Title: AML1-ETO- versus MLL-AF9-driven leukemia stem cell-enriched cells in mice (rows 1–213 of 426)

Mouse stem and progenitor cells were transduced with either AML1-ETO (the AE9a form) or MLL-AF9 and transplanted into irradiated mice, and GFP-positive Kit-positive cells enriched for leukemia stem cells were sorted from each resulting leukemia. AML1-ETO arises from the t(8;21) translocation and acts largely as a transcriptional repressor of myeloid differentiation genes, while MLL-AF9 activates HOXA genes. The comparison therefore sets two distinct leukemia subtypes against each other rather than testing a single gene on a shared background.

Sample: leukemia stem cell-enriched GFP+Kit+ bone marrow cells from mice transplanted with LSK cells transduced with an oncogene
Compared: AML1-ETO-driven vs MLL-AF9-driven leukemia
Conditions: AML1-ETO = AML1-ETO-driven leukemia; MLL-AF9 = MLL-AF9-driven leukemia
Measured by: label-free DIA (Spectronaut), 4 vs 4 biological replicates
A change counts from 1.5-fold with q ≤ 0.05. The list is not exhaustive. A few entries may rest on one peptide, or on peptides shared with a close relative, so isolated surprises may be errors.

Of 3654 proteins compared, 247 were higher and 179 lower in “AML1-ETO” than in “MLL-AF9”.

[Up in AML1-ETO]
Stefin-3 (Stfa3) [P35173]: 38-fold; Protein S100-A6 (S100a6) [P14069]: 34-fold; Interferon-activable protein 205-A (Ifi205a) [Q8CGE8]: 27-fold; Cathepsin S (Ctss) [O70370]: 25-fold; Myeloid-associated differentiation marker (Myadm) [O35682]: 23-fold; Myristoylated alanine-rich C-kinase substrate (Marcks) [P26645]: 16-fold; H-2 class II histocompatibility antigen, A-B alpha chain (H2-Aa) [P14434]: 14-fold; Pleckstrin (Plek) [Q9JHK5]: 13-fold; Cysteine-rich protein 1 (Crip1) [P63254]: 13-fold; Calpain-2 catalytic subunit (Capn2) [O08529]: 13-fold; Platelet-activating factor acetylhydrolase IB subunit alpha1 (Pafah1b3) [Q61205]: 13-fold.
Macrophage scavenger receptor types I and II (Msr1) [P30204]: 12-fold; Brain acid soluble protein 1 (Basp1) [Q91XV3]: 12-fold; H-2 class II histocompatibility antigen gamma chain (Cd74) [P04441]: 12-fold; Class II histocompatibility antigen, M alpha chain (H2-DMa) [P28078]: 11-fold; 5'-3' exonuclease PLD4 (Pld4) [Q8BG07]: 11-fold; Phospholipase B-like 1 (Plbd1) [Q8VCI0]: 10-fold; Protein Niban 1 (Niban1) [Q3UW53]: 10-fold; Interferon-activable protein 204 (Ifi204) [P15092]: 9.8-fold; Prosaposin (Psap) [Q61207]: 9.8-fold; H-2 class II histocompatibility antigen, A beta chain (H2-Ab1) [P14483]: 9.7-fold; CD166 antigen (Alcam) [Q61490]: 9.5-fold.
Parathymosin (Ptms) [Q9D0J8]: 9.4-fold; Prelamin-A/C (Lmna) [P48678]: 9.2-fold; Macrophage mannose receptor 1 (Mrc1) [Q61830]: 9.2-fold; Myeloid cell nuclear differentiation antigen-like protein (Mndal) [D0QMC3]: 8.9-fold; Calcium/calmodulin-dependent protein kinase type II subunit delta (Camk2d) [Q6PHZ2]: 8.7-fold; TBC1 domain family member 2A (Tbc1d2) [B1AVH7]: 8.4-fold; Src substrate cortactin (Cttn) [Q60598]: 8.1-fold; Thioredoxin domain-containing protein 5 (Txndc5) [Q91W90]: 8-fold; Allograft inflammatory factor 1 (Aif1) [O70200]: 7.8-fold; Deoxynucleoside triphosphate triphosphohydrolase SAMHD1 (Samhd1) [Q60710]: 7.6-fold; Endonuclease domain-containing 1 protein (Endod1) [Q8C522]: 7.3-fold.
Hemoglobin subunit beta-1 (Hbb-b1) [P02088]: 7.2-fold; Lysophosphatidylcholine acyltransferase 2 (Lpcat2) [Q8BYI6]: 6.9-fold; C5a anaphylatoxin chemotactic receptor 1 (C5ar1) [P30993]: 6.8-fold; Lymphocyte-specific protein 1 (Lsp1) [P19973]: 6.7-fold; Peroxiredoxin-1 (Prdx1) [P35700]: 6.6-fold; Sphingosine-1-phosphate lyase 1 (Sgpl1) [Q8R0X7]: 6.6-fold; Protein S100-A4 (S100a4) [P07091]: 6.5-fold; Hemoglobin subunit alpha (Hba) [P01942]: 5.9-fold; Argininosuccinate synthase (Ass1) [P16460]: 5.8-fold; Astrocytic phosphoprotein PEA-15 (Pea15) [Q62048]: 5.8-fold; Interferon-induced very large GTPase 1 (Gvin1) [Q80SU7]: 5.7-fold.
Ubiquitin-like protein ISG15 (Isg15) [Q64339]: 5.7-fold; Vimentin (Vim) [P20152]: 5.3-fold; Ena/VASP-like protein (Evl) [P70429]: 5.2-fold; Huntingtin-interacting protein 1 (Hip1) [Q8VD75]: 5.2-fold; Macrophage-expressed gene 1 protein (Mpeg1) [A1L314]: 5-fold; Solute carrier family 35 member F6 (Slc35f6) [Q8VE96]: 5-fold; Dihydropyrimidinase-related protein 2 (Dpysl2) [O08553]: 5-fold; Serpin B6 (Serpinb6) [Q60854]: 5-fold; Tumor protein D52 (Tpd52) [Q62393]: 5-fold; Dipeptidyl peptidase 1 (Ctsc) [P97821]: 4.9-fold; Major vault protein (Mvp) [Q9EQK5]: 4.8-fold.
Guanylate-binding protein 2 (Gbp2) [Q9Z0E6]: 4.8-fold; Lysozyme C-2 (Lyz2) [P08905]: 4.7-fold; Apolipoprotein E (Apoe) [P08226]: 4.7-fold; Acyl-coenzyme A thioesterase 2, mitochondrial (Acot2) [Q9QYR9]: 4.4-fold; D-glutamate cyclase, mitochondrial (Dglucy) [Q8BH86]: 4.4-fold; CDGSH iron-sulfur domain-containing protein 1 (Cisd1) [Q91WS0]: 4.3-fold; Galectin-3 (Lgals3) [P16110]: 4.2-fold; Epoxide hydrolase 1 (Ephx1) [Q9D379]: 4.1-fold; Thioredoxin-interacting protein (Txnip) [Q8BG60]: 4-fold; Peroxiredoxin-4 (Prdx4) [O08807]: 4-fold; V-type proton ATPase 116 kDa subunit a 1 (Atp6v0a1) [Q9Z1G4]: 3.8-fold.
Phosphatidylinositol-binding clathrin assembly protein (Picalm) [Q7M6Y3]: 3.7-fold; Interleukin-1 receptor antagonist protein (Il1rn) [P25085]: 3.7-fold; Leucine-rich PPR motif-containing protein, mitochondrial (Lrpprc) [Q6PB66]: 3.7-fold; Pyrin and HIN domain-containing protein 1 (Pyhin1) [Q8BV49]: 3.6-fold; Large neutral amino acids transporter small subunit 4 (Slc43a2) [Q8CGA3]: 3.6-fold; NADH dehydrogenase [ubiquinone] flavoprotein 3, mitochondrial (Ndufv3) [Q8BK30]: 3.6-fold; Phosphatidylinositol 4-kinase type 2-alpha (Pi4k2a) [Q2TBE6]: 3.5-fold; Cysteine-rich protein 2 (Crip2) [Q9DCT8]: 3.5-fold; ADP-ribosylation factor-like protein 3 (Arl3) [Q9WUL7]: 3.4-fold; BTB/POZ domain-containing protein KCTD12 (Kctd12) [Q6WVG3]: 3.3-fold; RRP12-like protein (Rrp12) [Q6P5B0]: 3.3-fold.
Complement C4-B (C4b) [P01029]: 3.3-fold; Stromal membrane-associated protein 2 (Smap2) [Q7TN29]: 3.3-fold; Extended synaptotagmin-1 (Esyt1) [Q3U7R1]: 3.2-fold; Shieldin complex subunit 2 (Shld2) [Q3UEN2]: 3.2-fold; Stefin-2 (Stfa2) [P35174]: 3.2-fold; Protein unc-93 homolog B1 (Unc93b1) [Q8VCW4]: 3.2-fold; Clathrin light chain B (Cltb) [Q6IRU5]: 3.2-fold; Synaptotagmin-like protein 4 (Sytl4) [Q9R0Q1]: 3.1-fold; Chloride intracellular channel protein 4 (Clic4) [Q9QYB1]: 3.1-fold; Transient receptor potential cation channel subfamily V member 2 (Trpv2) [Q9WTR1]: 3.1-fold; NADH dehydrogenase [ubiquinone] flavoprotein 1, mitochondrial (Ndufv1) [Q91YT0]: 3.1-fold.
Three-prime repair exonuclease 1 (Trex1) [Q91XB0]: 3.1-fold; Aldo-keto reductase family 1 member A1 (Akr1a1) [Q9JII6]: 3-fold; Annexin A1 (Anxa1) [P10107]: 3-fold; Lysosomal Pro-X carboxypeptidase (Prcp) [Q7TMR0]: 2.9-fold; Ganglioside GM2 activator (Gm2a) [Q60648]: 2.9-fold; Proteolipid protein 2 (Plp2) [Q9R1Q7]: 2.8-fold; GTP:AMP phosphotransferase AK3, mitochondrial (Ak3) [Q9WTP7]: 2.8-fold; Piezo-type mechanosensitive ion channel component 1 (Piezo1) [E2JF22]: 2.7-fold; Synaptic vesicle membrane protein VAT-1 homolog (Vat1) [Q62465]: 2.7-fold.

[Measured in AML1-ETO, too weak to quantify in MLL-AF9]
Glutamine synthetase (Glul) [P15105]: 4/4 replicates; Integrin alpha-X (Itgax) [Q9QXH4]: 4/4 replicates; Z-DNA-binding protein 1 (Zbp1) [Q9QY24]: 4/4 replicates; Complement C1q subcomponent subunit B (C1qb) [P14106]: 4/4 replicates; Volume-regulated anion channel subunit LRRC8C (Lrrc8c) [Q8R502]: 4/4 replicates; Lysosome membrane protein 2 (Scarb2) [O35114]: 4/4 replicates; C-type lectin domain family 7 member A (Clec7a) [Q6QLQ4]: 4/4 replicates; Leukocyte immunoglobulin-like receptor subfamily B member 4A (Lilrb4a) [Q64281]: 4/4 replicates; Band 4.1-like protein 1 (Epb41l1) [Q9Z2H5]: 4/4 replicates; Killer cell lectin-like receptor 2 (Klra2) [Q60660]: 4/4 replicates; IgG receptor FcRn large subunit p51 (Fcgrt) [Q61559]: 4/4 replicates; Intersectin-1 (Itsn1) [Q9Z0R4]: 4/4 replicates; Thrombospondin-1 (Thbs1) [P35441]: 4/4 replicates; Interferon-induced protein with tetratricopeptide repeats 3 (Ifit3) [Q64345]: 4/4 replicates; Ankycorbin (Rai14) [Q9EP71]: 4/4 replicates; Pleckstrin homology domain-containing family O member 1 (Plekho1) [Q9JIY0]: 4/4 replicates; Sarcalumenin (Srl) [Q7TQ48]: 4/4 replicates; Transforming growth factor-beta-induced protein ig-h3 (Tgfbi) [P82198]: 4/4 replicates.

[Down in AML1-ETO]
Lysosomal dipeptide transporter MFSD1 (Mfsd1) [Q9DC37]: 10-fold; 15-hydroxyprostaglandin dehydrogenase [NAD(+)] (Hpgd) [Q8VCC1]: 6.8-fold; Sarcoplasmic/endoplasmic reticulum calcium ATPase 3 (Atp2a3) [Q64518]: 6.5-fold; Guanine nucleotide-binding protein G(I)/G(S)/G(O) subunit gamma-12 (Gng12) [Q9DAS9]: 6.3-fold; Insulin-like growth factor 2 mRNA-binding protein 3 (Igf2bp3) [Q9CPN8]: 6-fold; Regulator of cell cycle RGCC (Rgcc) [Q9DBX1]: 5.8-fold; DnaJ homolog subfamily C member 24 (Dnajc24) [Q91ZF0]: 5.7-fold; Carboxylesterase 1D (Ces1d) [Q8VCT4]: 5.7-fold; Protein GAPT (Gapt) [Q8CB93]: 5.4-fold; Sodium/potassium-transporting ATPase subunit alpha-3 (Atp1a3) [Q6PIC6]: 5.2-fold; CCAAT/enhancer-binding protein epsilon (Cebpe) [Q6PZD9]: 5.1-fold; Leukotriene A-4 hydrolase (Lta4h) [P24527]: 4.8-fold; Phosphorylase b kinase gamma catalytic chain, liver/testis isoform (Phkg2) [Q9DB30]: 4.8-fold; Actin, cytoplasmic 2 (Actg1) [P63260]: 4.7-fold; Prostaglandin reductase 1 (Ptgr1) [Q91YR9]: 4.3-fold; Serine/threonine-protein phosphatase 6 regulatory ankyrin repeat subunit A (Ankrd28) [Q505D1]: 4.1-fold; Runt-related transcription factor 2 (Runx2) [Q08775]: 4.1-fold.
Neural cell adhesion molecule 1 (Ncam1) [P13595]: 4-fold; Chitinase-like protein 3 (Chil3) [O35744]: 3.9-fold; Phosphorylase b kinase regulatory subunit alpha, liver isoform (Phka2) [Q8BWJ3]: 3.8-fold; Ficolin-2 (Fcn2) [O70497]: 3.8-fold; Adhesion G protein-coupled receptor E5 (Adgre5) [Q9Z0M6]: 3.8-fold; Small VCP/p97-interacting protein (Svip) [Q3UZP4]: 3.7-fold; Centrosomal protein of 120 kDa (Cep120) [Q7TSG1]: 3.7-fold; Ras-related C3 botulinum toxin substrate 2 (Rac2) [Q05144]: 3.6-fold; Beta-1,4 N-acetylgalactosaminyltransferase 1 (B4galnt1) [Q09200]: 3.6-fold; Docking protein 3 (Dok3) [Q9QZK7]: 3.6-fold; Zinc transporter ZIP11 (Slc39a11) [Q8BWY7]: 3.6-fold; Methanethiol oxidase (Selenbp1) [P17563]: 3.5-fold; 1-phosphatidylinositol 4,5-bisphosphate phosphodiesterase beta-2 (Plcb2) [A3KGF7]: 3.5-fold; Rho guanine nucleotide exchange factor 18 (Arhgef18) [Q6P9R4]: 3.5-fold; Glutathione S-transferase Mu 1 (Gstm1) [P10649]: 3.4-fold; Cyclin-dependent kinase 6 (Cdk6) [Q64261]: 3.3-fold; Vinculin (Vcl) [Q64727]: 3.3-fold.
Chitinase-like protein 4 (Chil4) [Q91Z98]: 3.2-fold; Glutathione S-transferase omega-1 (Gsto1) [O09131]: 3.1-fold; TSC22 domain family protein 3 (Tsc22d3) [Q9Z2S7]: 3.1-fold; Flavin-containing monooxygenase 5 (Fmo5) [P97872]: 3.1-fold; Bifunctional polynucleotide phosphatase/kinase (Pnkp) [Q9JLV6]: 3-fold; Tubulin alpha-4A chain (Tuba4a) [P68368]: 3-fold; Peroxiredoxin-5, mitochondrial (Prdx5) [P99029]: 3-fold; Serine/threonine-protein kinase Sgk3 (Sgk3) [Q9ERE3]: 3-fold; Rho GDP-dissociation inhibitor 2 (Arhgdib) [Q61599]: 2.9-fold; Gamma-glutamyl hydrolase (Ggh) [Q9Z0L8]: 2.9-fold; Flotillin-1 (Flot1) [O08917]: 2.9-fold; Prolyl 3-hydroxylase 2 (P3h2) [Q8CG71]: 2.9-fold; C-type lectin domain family 12 member A (Clec12a) [Q504P2]: 2.9-fold; CYFIP-related Rac1 interactor A (Cyria) [Q8BHZ0]: 2.9-fold; Nesprin-1 (Syne1) [Q6ZWR6]: 2.8-fold; Protein wntless homolog (Wls) [Q6DID7]: 2.8-fold; Targeting protein for Xklp2 (Tpx2) [A2APB8]: 2.7-fold.
SWI/SNF-related matrix-associated actin-dependent regulator of chromatin subfamily A member 2 (Smarca2) [Q6DIC0]: 2.7-fold; Destrin (Dstn) [Q9R0P5]: 2.7-fold; NHS-like protein 2 (Nhsl2) [B1AXH1]: 2.7-fold; Endoplasmic reticulum metallopeptidase 1 (Ermp1) [Q3UVK0]: 2.6-fold; Glycogen [starch] synthase, muscle (Gys1) [Q9Z1E4]: 2.6-fold; Annexin A3 (Anxa3) [O35639]: 2.6-fold; Ribokinase (Rbks) [Q8R1Q9]: 2.6-fold; Choline-phosphate cytidylyltransferase A (Pcyt1a) [P49586]: 2.6-fold; Glycerol-3-phosphate phosphatase (Pgp) [Q8CHP8]: 2.6-fold; Adenylosuccinate synthetase isozyme 1 (Adss1) [P28650]: 2.6-fold; Early endosome antigen 1 (Eea1) [Q8BL66]: 2.6-fold; WD repeat-containing protein 76 (Wdr76) [A6PWY4]: 2.6-fold; Phosphorylase b kinase regulatory subunit beta (Phkb) [Q7TSH2]: 2.5-fold; Aminoacylase-1 (Acy1) [Q99JW2]: 2.5-fold; Galactose mutarotase (Galm) [Q8K157]: 2.5-fold; Flotillin-2 (Flot2) [Q60634]: 2.5-fold; Glucose-6-phosphate isomerase (Gpi) [P06745]: 2.4-fold.
Beta-mannosidase (Manba) [Q8K2I4]: 2.4-fold; Putative protein-lysine deacylase ABHD14B (Abhd14b) [Q8VCR7]: 2.4-fold; Mixed lineage kinase domain-like protein (Mlkl) [Q9D2Y4]: 2.4-fold; Pyridoxine-5'-phosphate oxidase (Pnpo) [Q91XF0]: 2.3-fold; Interferon regulatory factor 2-binding protein 2 (Irf2bp2) [E9Q1P8]: 2.3-fold; Thioredoxin-related transmembrane protein 4 (Tmx4) [Q8C0L0]: 2.3-fold; Galactose-1-phosphate uridylyltransferase (Galt) [Q03249]: 2.3-fold; Glycogen phosphorylase, liver form (Pygl) [Q9ET01]: 2.3-fold; Neutrophil cytosol factor 4 (Ncf4) [P97369]: 2.3-fold; Ankyrin repeat domain-containing protein 13A (Ankrd13a) [Q80UP5]: 2.3-fold; DNA replication licensing factor MCM5 (Mcm5) [P49718]: 2.3-fold; Tyrosine-protein kinase Fes/Fps (Fes) [P16879]: 2.3-fold; Heat shock 70 kDa protein 4L (Hspa4l) [P48722]: 2.2-fold; Aldehyde dehydrogenase family 3 member B1 (Aldh3b1) [Q80VQ0]: 2.2-fold; Septin-5 (Septin5) [Q9Z2Q6]: 2.2-fold; Dihydroxyacetone phosphate acyltransferase (Gnpat) [P98192]: 2.2-fold; Phosphatidylinositol-3,5-bisphosphate 3-phosphatase MTMR3 (Mtmr3) [Q8K296]: 2.2-fold.
Syntaxin-binding protein 5 (Stxbp5) [Q8K400]: 2.2-fold; Glycogenin-1 (Gyg1) [Q9R062]: 2.1-fold; Malectin (Mlec) [Q6ZQI3]: 2.1-fold; Peroxiredoxin-6 (Prdx6) [O08709]: 2.1-fold; Mitochondrial peptide methionine sulfoxide reductase (Msra) [Q9D6Y7]: 2.1-fold; Glycine amidinotransferase, mitochondrial (Gatm) [Q9D964]: 2.1-fold; Protein phosphatase 3 catalytic subunit alpha (Ppp3ca) [P63328]: 2.1-fold; Leukosialin (Spn) [P15702]: 2.1-fold; Ribosomal protein S6 kinase alpha-1 (Rps6ka1) [P18653]: 2.1-fold; Coiled-coil domain-containing protein 91 (Ccdc91) [Q9D8L5]: 2-fold; Plasma membrane calcium-transporting ATPase 4 (Atp2b4) [Q6Q477]: 2-fold.

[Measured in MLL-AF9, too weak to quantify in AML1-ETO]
Pyruvate carboxylase, mitochondrial (Pc) [Q05920]: 4/4 replicates; Homeobox protein Hox-A10 (Hoxa10) [P31310]: 4/4 replicates.

The AML1-ETO cells carry much more MHC class II machinery (H2-Aa, H2-Ab1, H2-DMa, Cd74), lysosomal cathepsins and macrophage or dendritic cell receptors such as Msr1, Mrc1, Itgax and Clec7a, which suggests a different differentiation state or cell make-up within the sorted fraction. On the MLL-AF9 side, Hoxa10, detected only there, matches the HOX program driven by that fusion, and lower Cebpe in the AML1-ETO cells fits the known repression of C/EBP factors by AML1-ETO.